## Neurospora crassa vma-5 (V-type proton ATPase subunit C)

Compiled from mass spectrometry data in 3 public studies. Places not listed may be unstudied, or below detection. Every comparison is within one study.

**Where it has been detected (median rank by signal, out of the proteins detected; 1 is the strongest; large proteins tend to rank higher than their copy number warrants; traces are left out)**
- conidia | #570 of 3600 (1 study)
- mycelium | #690 of 3600 (1 study)
- cultured cells | #840 of 3200 (2 studies, 730 to 940)